Title: Escherichia coli htpX – Protease HtpX [P23894]

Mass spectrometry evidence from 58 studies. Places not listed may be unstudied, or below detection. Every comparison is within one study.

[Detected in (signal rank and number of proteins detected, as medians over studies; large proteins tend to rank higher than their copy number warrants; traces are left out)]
cultured cells (Escherichia coli with Escherichia phage hildybeyeler) | rank 480 of 2400 (1 study)
cultured cells | rank 820 of 1900 (48 studies, middle half 600 to 960)
biofilm | rank 920 of 2100 (2 studies, 810 to 1000)
cultured cells (Escherichia coli with Escherichia virus T7) | rank 1600 of 2700 (1 study)

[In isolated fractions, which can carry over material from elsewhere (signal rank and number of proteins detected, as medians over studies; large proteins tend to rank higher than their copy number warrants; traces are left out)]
cultured cells, membrane vesicles, gradient fraction 4 | rank 260 of 2000 (1 study)
cultured cells, membrane vesicles, gradient fraction 5 | rank 320 of 2000 (1 study)
cultured cells, Tris/Triton X-100-soluble fraction | rank 210 of 820 (1 study)
cultured cells, 40S particles | rank 250 of 1000 (1 study)
cultured cells, membrane vesicles, gradient fraction 3 | rank 320 of 1600 (1 study)
cultured cells, membrane vesicles, gradient fraction 6 | rank 410 of 2000 (1 study)
cultured cells, insoluble fraction | rank 430 of 2000 (2 studies, 300 to 560)
cultured cells, membranes | rank 450 of 2000 (1 study)
cultured cells, membrane vesicles, gradient fraction 7 | rank 570 of 2000 (1 study)

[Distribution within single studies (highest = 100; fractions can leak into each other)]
fractions of cultured cells: membrane vesicles, gradient fraction 4 100, membrane vesicles, gradient fraction 5 76, membrane vesicles, gradient fraction 3 71, membrane vesicles, gradient fraction 6 55, down to membrane vesicles 22
fractions of cultured cells: Tris/Triton X-100-soluble fraction 100, Tris/SDS-soluble fraction 19

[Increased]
L31 deletion vs wild type — Escherichia coli K-12 MG1655 cells — 1.7x (n=3)
dnaKJ deletion vs wild type — Escherichia coli MG1655 cells grown in LB — 4.4x (n=2)
dnaKJ and lon deletion vs wild type — Escherichia coli MG1655 cells grown in LB — 5x (n=2)
editing-deficient IleRS vs wild-type IleRS, both with clpB deletion and valine added — Escherichia coli K-12 cells — 1.7x (n=4)
valine added vs no addition, editing-deficient IleRS with clpB deletion — Escherichia coli K-12 cells — 1.5x (n=4)
valine added vs no addition, editing-deficient IleRS — Escherichia coli K-12 cells — 1.5x (n=4)
hfq deletion vs wild type — Escherichia coli K-12 MG1655 cells grown in Gutnick minimal medium and nitrogen-starved for 24 h — 1.5x (n=3)

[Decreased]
periplasmic hGH production (DsbA signal peptide) vs empty vector — Escherichia coli W3110 Δrha cells carrying a rhamnose-inducible expression vector, grown in LB — quantified only in empty vector (n=3)
periplasmic hGH production (Hbp signal peptide) vs empty vector — Escherichia coli W3110 Δrha cells carrying a rhamnose-inducible expression vector, grown in LB — quantified only in empty vector (n=3)
fur ryhB double deletion vs wild type, anaerobic growth — uropathogenic Escherichia coli CFT073 cells grown in MOPS glucose minimal medium — 2x (n=3)
aerobic vs anaerobic growth, wild type — uropathogenic Escherichia coli CFT073 cells grown in MOPS glucose minimal medium — 2.2x (n=3)
5x rnpA49 amplification vs rnpA49 parent, both at 40 C — Escherichia coli K-12 MG1655 cultures — 2.1x (n=2)
0.95 mM glyphosate added at 4 h (acute) vs vehicle control — Escherichia coli K-12 MG1655 cultures in minimal medium — 1.9x (n=3)
Resc4 expression vs natural metC expression — soluble fraction of E. coli delta metC cells grown in minimal medium to stationary phase — 1.6x (n=3)

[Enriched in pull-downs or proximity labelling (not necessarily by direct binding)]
DXPS-ABP 1 adduct pull-down vs biotin control — pull-downs from Escherichia coli MG1655 lysate with immobilized DXPS-ABP 1 adducts — 2.8x (n=3, technical repeats)

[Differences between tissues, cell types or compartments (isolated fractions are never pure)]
Tris/Triton X-100-soluble fraction vs Tris-soluble fraction — Escherichia coli K-12 MG1655 cells grown in LB to early stationary phase — quantified only in Triton-soluble (n=3)
Tris/SDS-soluble fraction vs Tris-soluble fraction — Escherichia coli K-12 MG1655 cells grown in LB to early stationary phase — quantified only in SDS-soluble (n=3)